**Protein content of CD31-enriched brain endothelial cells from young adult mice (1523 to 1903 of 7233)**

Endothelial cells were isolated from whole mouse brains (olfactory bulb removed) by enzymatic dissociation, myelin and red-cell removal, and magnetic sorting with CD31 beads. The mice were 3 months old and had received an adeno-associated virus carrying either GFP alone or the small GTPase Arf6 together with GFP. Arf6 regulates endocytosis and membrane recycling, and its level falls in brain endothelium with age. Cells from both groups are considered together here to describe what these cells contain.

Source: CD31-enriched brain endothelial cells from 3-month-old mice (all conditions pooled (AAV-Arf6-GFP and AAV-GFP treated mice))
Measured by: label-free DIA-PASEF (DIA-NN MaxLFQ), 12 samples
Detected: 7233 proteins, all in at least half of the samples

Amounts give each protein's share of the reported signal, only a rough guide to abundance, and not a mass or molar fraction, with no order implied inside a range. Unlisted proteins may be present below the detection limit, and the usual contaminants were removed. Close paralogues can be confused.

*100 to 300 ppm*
Actr1b [Q8R5C5]
Adss2 [P46664]
Agfg1 [Q8K2K6]
Aip [O08915]
Alg2 [Q9DBE8]
Ap2s1 [P62743]
Arhgap17 [Q3UIA2]
Arl15 [Q8BGR6]
Arl2 [Q9D0J4]
Arsa [P50428]
Atp5if1 [O35143]
Atp6ap2 [Q9CYN9]
Atp8a1 [P70704]
C3 [P01027]
Cars1 [Q9ER72]
Cd151 [O35566]
Cd81 [P35762]
Cenpv [Q9CXS4]
Ckap4 [Q8BMK4]
Clu [Q06890]
CON232
Coro1b [Q9WUM3]
Coro2b [Q8BH44]
Creb1 [Q01147]
Ctbp2 [P56546]
Dad1 [P61804]
Dcakd [Q8BHC4]
Dpp6 [Q9Z218]
Dusp3 [Q9D7X3]
Echdc1 [Q9D9V3]
Efhd1/Efhd2 [Q9D4J1]
Eftud2 [O08810]
Eif3e [P60229]
Elob [P62869]
Exoc6b [A6H5Z3]
Fkbp8 [O35465]
Gapvd1 [Q6PAR5]
Gars1 [Q9CZD3]
Gnai3 [Q9DC51]
Gng2 [P63213]
Grb2 [Q60631]
Hexb [P20060]
Hip1 [Q8VD75]
Hsd11b1 [P50172]
Igf2r [Q07113]
Iqck [D3YYL3]
Khdrbs1 [Q60749]
Kif2a [P28740]
Lztfl1 [Q9JHQ5]
Map2k7 [Q8CE90]
Mecr [Q9DCS3]
Mgst3 [Q9CPU4]
Micos13 [Q8R404]
Mrpl21 [Q9D1N9]
Mrps27 [Q8BK72]
Msi2 [Q920Q6]
mt-Nd2 [P03893]
Myo1d [Q5SYD0]
Nadk2 [Q8C5H8]
Nans [Q99J77]
Napa [Q9DB05]
Ndufv3 [Q8BK30]
Nmt1 [O70310]
Ociad1 [Q9CRD0]
Oplah [Q8K010]
Osbpl9 [A2A8Z1]
Pdcd5 [P56812]
Pdk2 [Q9JK42]
Pdxdc1 [Q99K01]
Prep [Q9QUR6]
Prkacb [P68181]
Psmb8 [P28063]
Psmd4 [O35226]
Ptk2 [P34152]
Qki [Q9QYS9]
Rdh14 [Q9ERI6]
Rhog [P84096]
Rhot1 [Q8BG51]
Rnaset2a/Rnaset2b [C0HKG5]
Rpl28 [P41105]
Rragd/Rragc [Q7TT45]
Serbp1 [Q9CY58]
Serpinb6b [O08804]
Slc25a24 [Q8BMD8]
Smarca1/Smarca5 [Q6PGB8]
Snrpa [Q62189]
Snx12 [O70493]
Sparcl1 [P70663]
Stat1 [P42225]
Surf4 [Q64310]
Syngr3 [Q8R191]
Tbca [P48428]
Them4 [Q3UUI3]
Timm8a1 [Q9WVA2]
Tmem126a [Q9D8Y1]
Tnks1bp1 [P58871]
Tomm20 [Q9DCC8]
TREMBL:Q2KIU3 [CON84]
Uap1l1 [Q3TW96]
Ufl1 [Q8CCJ3]
Vtn [P29788]

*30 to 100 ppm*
Abcb7 [Q61102]
Abcd3 [P55096]
Abhd16a [Q9Z1Q2]
Acacb [E9Q4Z2]
Ace2 [Q8R0I0]
Acox1 [Q9R0H0]
Actl6a [Q9Z2N8]
Actl6b/Actl6a [Q99MR0]
Add1 [Q9QYC0]
Afg3l2 [Q8JZQ2]
Agpat1 [O35083]
Aimp1 [P31230]
Aimp2 [Q8R010]
Alad [P10518]
Aldh1a7/Aldh1a1 [O35945]
Anxa11 [P97384]
Aox1 [O54754]
Ap3b1 [Q9Z1T1]
Apeh [Q8R146]
Apool [Q78IK4]
App [P12023]
Arhgdib [Q61599]
Arhgef2 [Q60875]
Atp2b4 [Q6Q477]
Baiap2l1 [Q9DBJ3]
Bckdhb [Q6P3A8]
Bin1 [O08539]
Birc6 [O88738]
Bola1 [Q9D8S9]
Bpnt2 [Q80V26]
Btf3l4 [Q9CQH7]
Calb1 [P12658]
Camk2b [P28652]
Cask [O70589]
Casq2 [O09161]
Cbx1 [P83917]
Cdc5l [Q6A068]
Cdh2 [P15116]
Cdk5 [P49615]
Clmn [Q8C5W0]
Clpp [O88696]
Cmas [Q99KK2]
CON224
Cops5 [O35864]
Cops7a [Q9CZ04]
Coro1c [Q9WUM4]
Cox20 [Q9D7J4]
Cpd [O89001]
Cpsf2 [O35218]
Cpsf3 [Q9QXK7]
Crkl [P47941]
Cryzl2 [Q3UNZ8]
Csrp2 [P97314]
Ctsa [P16675]
Cul3 [Q9JLV5]
Cul4b [A2A432]
Cul5 [Q9D5V5]
Cuta [Q9CQ89]
Dab2 [P98078]
Dap3 [Q9ER88]
Dctn1 [O08788]
Dctn6 [Q9WUB4]
Ddx42 [Q810A7]
Degs1 [O09005]
Dkc1 [Q9ESX5]
Dmac2l [Q9CRA7]
Dmd [P11531]
Dnaja1 [P63037]
Dnaja2 [Q9QYJ0]
Dnaja3 [Q99M87]
Dnm3 [Q8BZ98]
Dr1 [Q91WV0]
Dync1li1 [Q8R1Q8]
Eef1b [O70251]
Eif2s1 [Q6ZWX6]
Eif2s2 [Q99L45]
Eif4g1 [Q6NZJ6]
Elovl1 [Q9JLJ5]
Endog [O08600]
Epb41 [P48193]
Epb41l3 [Q9WV92]
Epn2 [Q8CHU3]
F13a1 [Q8BH61]
Fah [P35505]
Farp1 [F8VPU2]
Fdps [Q920E5]
Fkbp3 [Q62446]
Fn3k [Q9ER35]
Fubp3 [Q3TIX6]
Fuom [Q8R2K1]
Gatd1 [Q8BFQ8]
Gbp6 [A0A0G2JDV3]
Gdpd1 [Q9CRY7]
Ggt1 [Q60928]
Gmps [Q3THK7]
Gng5 [Q80SZ7]
Gps1 [Q99LD4]
Gspt2/Gspt1 [Q149F3]
Gtf2i [Q9ESZ8]
H2-K1 [P01901]
Hdac2 [P70288]
Hdgfl3 [Q9JMG7]
Hip1r [Q9JKY5]
Hmga1 [P17095]
Hmgcl [P38060]
Hnrnpdl [Q9Z130]
Hnrnpll [Q921F4]
Hnrnpul1 [Q8VDM6]
Hspa13 [Q8BM72]
Htra2 [Q9JIY5]
Ifi47 [Q61635]
Ilf3 [Q9Z1X4]
Ipo5 [Q8BKC5]
Itgav [P43406]
Itpa [Q9D892]
Itpr3 [P70227]
Jcad [Q5DTX6]
Kif13b [A0A286YCV9]
Kmt2a [P55200]
Lamtor1 [Q9CQ22]
Las1l [A2BE28]
Lrba [Q9ESE1]
Lrrc47 [Q505F5]
Ltc4s [Q60860]
Luc7l2 [Q7TNC4]
Ly75 [Q60767]
Macroh2a1 [Q9QZQ8]
Magoh/Magohb [P61327]
Map1b [P14873]
Mbnl2/Mbnl1 [Q8C181]
Mboat7 [Q8CHK3]
Mcur1 [Q9CXD6]
Mest [Q07646]
Mogs [Q80UM7]
Mpi [Q924M7]
Mrps31 [Q61733]
Mt1 [P02802]
Mtatp6 [P00848]
Myo1b [P46735]
Ncstn [P57716]
Ndufaf2 [Q59J78]
Ndufaf4 [Q9D1H6]
Necap1 [Q9CR95]
Nfs1 [Q9Z1J3]
Nfu1 [Q9QZ23]
Nolc1 [E9Q5C9]
Nploc4 [P60670]
Nqo2 [Q9JI75]
Nras/Hras [P08556]
Nsfl1c [Q9CZ44]
Numa1 [E9Q7G0]
Numb [Q9QZS3]
Nup107 [Q8BH74]
Nup133 [Q8R0G9]
Nup155 [Q99P88]
Nup205 [A0A0J9YUD5]
Nup210 [Q9QY81]
Nup98 [Q6PFD9]
Odr4 [Q4PJX1]
Ola1 [Q9CZ30]
Oxsr1 [Q6P9R2]
Pabpn1 [Q8CCS6]
Pakap [O54931]
Parp1 [P11103]
Patj [Q63ZW7]
Pcnp [Q6P8I4]
Pdcd10 [Q8VE70]
Pdcd4 [Q61823]
Pdhx [Q8BKZ9]
Pdk1 [Q8BFP9]
Pgm2l1 [Q8CAA7]
Pgp [Q8CHP8]
Pigs [Q6PD26]
Plbd2 [Q3TCN2]
Plcb1 [Q9Z1B3]
Plcb3 [P51432]
Pld3 [O35405]
Plscr3 [Q9JIZ9]
Pmm2 [Q9Z2M7]
Ppp2r5c [Q60996]
Ppp3ca [P63328]
Ppp5c [Q60676]
Preb [Q9WUQ2]
Prkaca/Prkacb [P05132]
Prps1l1 [Q8C5R8]
Psmd12 [Q9D8W5]
Psmd6 [Q99JI4]
Psmd9 [Q9CR00]
Psph [Q99LS3]
Ptdss1 [Q99LH2]
Ptgds [O09114]
Ptrh2 [Q8R2Y8]
Puf60 [Q3UEB3]
Qars1 [Q8BML9]
Rab8a [P55258]
Rad23a [P54726]
Ranbp2 [Q9ERU9]
Rbm5 [Q91YE7]
Rbm8a [Q9CWZ3]
Rbp4 [Q00724]
Rhot2 [Q8JZN7]
Rmdn2 [Q8BSE0]
Rnmt [Q9D0L8]
Rpl18a [P62717]
Rpl24 [Q8BP67]
Rpl35 [Q6ZWV7]
Rps26 [P62855]
Rrbp1 [Q99PL5]
Rsph1 [Q8VIG3]
RTRAF [Q9CQE8]
S100a16 [Q9D708]
Scamp3 [O35609]
Selenof [Q9ERR7]
Septin4 [P28661]
Serhl [Q9EPB5]
Sf3a1 [Q8K4Z5]
Sigirr [Q9JLZ8]
Slc12a5 [Q91V14]
Slc16a8 [O35308]
Slc22a8 [O88909]
Slc25a18 [Q9DB41]
Slc30a1 [Q60738]
Slc5a6 [Q5U4D8]
Slk [O54988]
Smap [Q9R0P4]
Smarca2 [Q6DIC0]
Smpd2 [O70572]
Smu1 [Q3UKJ7]
Sncb [Q91ZZ3]
Snrpa1 [P57784]
Snx3 [O70492]
Sord [Q64442]
Sparc [P07214]
Spock2 [Q9ER58]
Srgap2 [Q91Z67]
Srp68 [Q8BMA6]
Srrm2 [Q8BTI8]
Srrt [Q99MR6]
Srsf11 [E9Q6E5]
Stag1 [Q9D3E6]
Steap2 [Q8BWB6]
Stom [P54116]
Sts [P50427]
Stt3b [Q3TDQ1]
Sv2a [Q9JIS5]
Swap70 [Q6A028]
SWISS-PROT:P08779 [CON18]
Synj1 [Q8CHC4]
Tap2 [P36371]
Tapbp [Q9R233]
Tbcd [Q8BYA0]
Tcerg1 [Q8CGF7]
Tfam [P40630]
Tial1 [P70318]
Timm23 [Q9WTQ8]
Tln2 [Q71LX4]
Tma7 [Q8K003]
Tmem160 [Q9D938]
Tmem256 [Q5F285]
Tmod3 [Q9JHJ0]
Tom1l2 [Q5SRX1]
Top2b [Q64511]
Tpr [F6ZDS4]
Tra2a [Q6PFR5]
Tsc22d1 [P62500]
Ttc38 [A3KMP2]
Twf2 [Q9Z0P5]
Uba2 [Q9Z1F9]
Ube2l3 [P68037]
Ubr4 [A2AN08]
Uqcr11 [Q9CPX8]
Urod [P70697]
Vamp3 [P63024]
Vps26b [Q8C0E2]
Vps35l [Q8BWQ6]
Vta1 [Q9CR26]
Wasf2 [Q8BH43]
Wbp2 [P97765]
Wfs1 [P56695]
Yars1 [Q91WQ3]